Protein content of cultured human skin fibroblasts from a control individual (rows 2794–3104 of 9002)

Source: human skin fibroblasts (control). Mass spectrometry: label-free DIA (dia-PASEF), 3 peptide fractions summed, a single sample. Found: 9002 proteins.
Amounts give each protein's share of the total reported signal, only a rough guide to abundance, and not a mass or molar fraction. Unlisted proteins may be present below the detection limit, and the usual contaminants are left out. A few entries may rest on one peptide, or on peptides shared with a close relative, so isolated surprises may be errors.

2794. DNAJC2; 17 ppm
2795. EIF2B5; 17 ppm
2796. GOLGA4; 17 ppm
2797. RIPK2; 17 ppm
2798. RAP1GDS1; 17 ppm
2799. VSIR; 17 ppm
2800. MRPL24; 17 ppm
2801. SEC24A; 17 ppm
2802. MRPS16; 17 ppm
2803. NUDT11; 17 ppm
2804. PSMA3; 17 ppm
2805. MRPL54; 17 ppm
2806. DERPC; 17 ppm
2807. RPP21; 17 ppm
2808. TTC39C; 17 ppm
2809. IARS2; 17 ppm
2810. OSBPL5; 17 ppm
2811. FHOD1; 17 ppm
2812. PPP6R1; 17 ppm
2813. SYVN1; 17 ppm
2814. DGLUCY; 17 ppm
2815. TK2; 17 ppm
2816. SIRPA; 17 ppm
2817. USF2; 17 ppm
2818. ARF4; 17 ppm
2819. FAM168A; 17 ppm
2820. LRP10; 17 ppm
2821. PLCD1; 17 ppm
2822. CARS2; 17 ppm
2823. DHX16; 17 ppm
2824. PTGR3; 17 ppm
2825. ACYP2; 17 ppm
2826. LARP4B; 17 ppm
2827. CMTM6; 17 ppm
2828. HMGA2; 17 ppm
2829. MTDH; 17 ppm
2830. SNX11; 17 ppm
2831. ACSS2; 17 ppm
2832. MICOS10; 16 ppm
2833. CHURC1; 16 ppm
2834. DFFA; 16 ppm
2835. UGGT2; 16 ppm
2836. BLMH; 16 ppm
2837. ARHGEF12; 16 ppm
2838. SCAMP2; 16 ppm
2839. RIN1; 16 ppm
2840. CRADD; 16 ppm
2841. GNL2; 16 ppm
2842. SLC27A4; 16 ppm
2843. TNS3; 16 ppm
2844. MAP2K4; 16 ppm
2845. ABCA1; 16 ppm
2846. KATNB1; 16 ppm
2847. MRTFA; 16 ppm
2848. PPID; 16 ppm
2849. POLR3D; 16 ppm
2850. PMM1; 16 ppm
2851. DNMT1; 16 ppm
2852. TIMM50; 16 ppm
2853. HIP1; 16 ppm
2854. PRPF4; 16 ppm
2855. SERPINE1; 16 ppm
2856. SNX29; 16 ppm
2857. EBNA1BP2; 16 ppm
2858. NCAPH; 16 ppm
2859. HAPLN1; 16 ppm
2860. CORO7; 16 ppm
2861. TSC1; 16 ppm
2862. LARP7; 16 ppm
2863. PPIL4; 16 ppm
2864. MSRB3; 16 ppm
2865. MYBBP1A; 16 ppm
2866. NIF3L1; 16 ppm
2867. EXOC1; 16 ppm
2868. ANKMY2; 16 ppm
2869. HSP90AB2P; 16 ppm
2870. NOL10; 16 ppm
2871. PXDN; 16 ppm
2872. C8orf33; 16 ppm
2873. MRPS33; 16 ppm
2874. VPS37A; 16 ppm
2875. COQ9; 16 ppm
2876. PHLDA1; 16 ppm
2877. SH3D19; 16 ppm
2878. SDC4; 16 ppm
2879. ABLIM1; 16 ppm
2880. COTL1; 16 ppm
2881. WASH6P; 16 ppm
2882. RNF14; 16 ppm
2883. RIMOC1; 16 ppm
2884. NIBAN1; 16 ppm
2885. AKAP8; 16 ppm
2886. RAB9A; 16 ppm
2887. ARHGAP10; 16 ppm
2888. SERPINB1; 16 ppm
2889. RPF1; 16 ppm
2890. GOLGA1; 16 ppm
2891. MROH1; 16 ppm
2892. MYO18A; 16 ppm
2893. MYL6B; 16 ppm
2894. SELENOH; 16 ppm
2895. H6PD; 16 ppm
2896. QSOX2; 16 ppm
2897. EML1; 16 ppm
2898. SF3A3; 16 ppm
2899. WASHC4; 16 ppm
2900. GCLC; 16 ppm
2901. TRAPPC13; 16 ppm
2902. LHPP; 16 ppm
2903. NAPRT; 16 ppm
2904. AMFR; 16 ppm
2905. RC3H2; 16 ppm
2906. VN1R5; 16 ppm
2907. ACAD11; 16 ppm
2908. DNAJC1; 16 ppm
2909. PLXNB2; 16 ppm
2910. BCAR3; 16 ppm
2911. PPIL2; 16 ppm
2912. MICAL3; 16 ppm
2913. FRG1; 16 ppm
2914. APOOL; 16 ppm
2915. TBCEL; 16 ppm
2916. FOXK2; 16 ppm
2917. MRPS21; 16 ppm
2918. EVI5; 16 ppm
2919. PHACTR2; 16 ppm
2920. TMTC3; 16 ppm
2921. MTMR6; 16 ppm
2922. RRP8; 16 ppm
2923. NEU1; 15 ppm
2924. TPRG1L; 15 ppm
2925. FZD2; 15 ppm
2926. POLR1D; 15 ppm
2927. EMC6; 15 ppm
2928. MOB3A; 15 ppm
2929. CRLF3; 15 ppm
2930. ARAP1; 15 ppm
2931. EFEMP2; 15 ppm
2932. FAM120B; 15 ppm
2933. CISD3; 15 ppm
2934. NECAP2; 15 ppm
2935. ACAP2; 15 ppm
2936. RFK; 15 ppm
2937. PLEKHA2; 15 ppm
2938. APLP2; 15 ppm
2939. LAMA4; 15 ppm
2940. C8orf88; 15 ppm
2941. SHC1; 15 ppm
2942. GRN; 15 ppm
2943. MRPL9; 15 ppm
2944. PSMB10; 15 ppm
2945. CRIM1; 15 ppm
2946. MCM6; 15 ppm
2947. OR51B2; 15 ppm
2948. TRAPPC5; 15 ppm
2949. PSMG1; 15 ppm
2950. USP4; 15 ppm
2951. LIG3; 15 ppm
2952. ZCCHC24; 15 ppm
2953. TP53RK; 15 ppm
2954. PPP4R2; 15 ppm
2955. PWP1; 15 ppm
2956. RNF5; 15 ppm
2957. PAPSS1; 15 ppm
2958. FAM168B; 15 ppm
2959. PHF5A; 15 ppm
2960. CENPA; 15 ppm
2961. CDKN2A; 15 ppm
2962. ZBTB4; 15 ppm
2963. SLC25A24; 15 ppm
2964. GATAD2B; 15 ppm
2965. SPTLC2; 15 ppm
2966. ANKLE2; 15 ppm
2967. TTLL12; 15 ppm
2968. POLR2A; 15 ppm
2969. MAVS; 15 ppm
2970. PDXK; 15 ppm
2971. RETSAT; 15 ppm
2972. HYPK; 15 ppm
2973. KCTD10; 15 ppm
2974. CYTH3; 15 ppm
2975. ZNHIT2; 15 ppm
2976. DGKA; 15 ppm
2977. GTF2F2; 15 ppm
2978. MAPKAPK3; 15 ppm
2979. DCAF6; 15 ppm
2980. BROX; 15 ppm
2981. AFG3L2; 15 ppm
2982. STRN4; 15 ppm
2983. MID1; 15 ppm
2984. CORO2B; 15 ppm
2985. SNRPB2; 15 ppm
2986. IGFBP7; 15 ppm
2987. TANK; 15 ppm
2988. ARL6IP6; 15 ppm
2989. SH3GLB2; 15 ppm
2990. NCOA6; 15 ppm
2991. NFKB2; 15 ppm
2992. PTEN; 15 ppm
2993. KATNA1; 15 ppm
2994. SAR1A; 15 ppm
2995. OPA3; 15 ppm
2996. NSUN5; 15 ppm
2997. NXN; 15 ppm
2998. BUD23; 15 ppm
2999. HMGCL; 15 ppm
3000. CKAP2; 15 ppm
3001. UBAC2; 15 ppm
3002. AGPAT1; 15 ppm
3003. MAP1LC3A; 15 ppm
3004. BPHL; 15 ppm
3005. NAALADL2; 15 ppm
3006. DBT; 15 ppm
3007. CRELD2; 15 ppm
3008. YIF1A; 15 ppm
3009. OSBPL1A; 15 ppm
3010. VKORC1L1; 15 ppm
3011. NT5C; 15 ppm
3012. LRRC20; 14 ppm
3013. GTF2A2; 14 ppm
3014. RABGGTB; 14 ppm
3015. CMC1; 14 ppm
3016. LYPLA1; 14 ppm
3017. B9D1; 14 ppm
3018. HMGB2; 14 ppm
3019. MTMR12; 14 ppm
3020. HP1BP3; 14 ppm
3021. SERPINB7; 14 ppm
3022. P4HTM; 14 ppm
3023. PPHLN1; 14 ppm
3024. MAP1S; 14 ppm
3025. TOMM22; 14 ppm
3026. ZC3HAV1L; 14 ppm
3027. REEP3; 14 ppm
3028. BPGM; 14 ppm
3029. BMS1; 14 ppm
3030. MRTO4; 14 ppm
3031. SNX27; 14 ppm
3032. FAM120C; 14 ppm
3033. SYNE3; 14 ppm
3034. OBSL1; 14 ppm
3035. DLD; 14 ppm
3036. ABLIM3; 14 ppm
3037. DCAF13; 14 ppm
3038. SSR3; 14 ppm
3039. NELFB; 14 ppm
3040. NAT14; 14 ppm
3041. RASA1; 14 ppm
3042. GALNT2; 14 ppm
3043. WDR7; 14 ppm
3044. LDB1; 14 ppm
3045. YIF1B; 14 ppm
3046. RSL24D1; 14 ppm
3047. PTRHD1; 14 ppm
3048. GRWD1; 14 ppm
3049. EIF3L; 14 ppm
3050. NUP155; 14 ppm
3051. PLD3; 14 ppm
3052. NECTIN3; 14 ppm
3053. NOC2L; 14 ppm
3054. IFRD2; 14 ppm
3055. DCAF7; 14 ppm
3056. TPMT; 14 ppm
3057. POLD2; 14 ppm
3058. PTPRA; 14 ppm
3059. YIPF3; 14 ppm
3060. NUDT21; 14 ppm
3061. MRPS11; 14 ppm
3062. NOL7; 14 ppm
3063. GORAB; 14 ppm
3064. REPS1; 14 ppm
3065. RRP1; 14 ppm
3066. ODR4; 14 ppm
3067. DDX54; 14 ppm
3068. AP1S1; 14 ppm
3069. TTC4; 14 ppm
3070. SURF4; 14 ppm
3071. CPSF1; 14 ppm
3072. GTPBP10; 14 ppm
3073. SMURF2; 14 ppm
3074. WBP4; 14 ppm
3075. ROR1; 14 ppm
3076. COPE; 14 ppm
3077. PALMD; 14 ppm
3078. TOMM6; 14 ppm
3079. MON2; 14 ppm
3080. RBMXL1; 14 ppm
3081. MYD88; 14 ppm
3082. SEPTIN5; 14 ppm
3083. ASCC2; 14 ppm
3084. NDUFB9; 14 ppm
3085. SRRM1; 14 ppm
3086. UNK; 14 ppm
3087. NDUFA5; 14 ppm
3088. PPP4C; 14 ppm
3089. GTF2F1; 14 ppm
3090. MCMBP; 14 ppm
3091. A0A6Q8PF18 Tripartite motif-containing protein 2; 14 ppm
3092. MAN2C1; 14 ppm
3093. ERLEC1; 14 ppm
3094. IMP4; 14 ppm
3095. RAP2B; 14 ppm
3096. NOSIP; 14 ppm
3097. ANKRD17; 14 ppm
3098. SNRNP40; 14 ppm
3099. TBC1D22A; 14 ppm
3100. PIK3R1; 14 ppm
3101. PPP3CB; 14 ppm
3102. RPRD1B; 14 ppm
3103. DNPEP; 14 ppm
3104. ACBD6; 14 ppm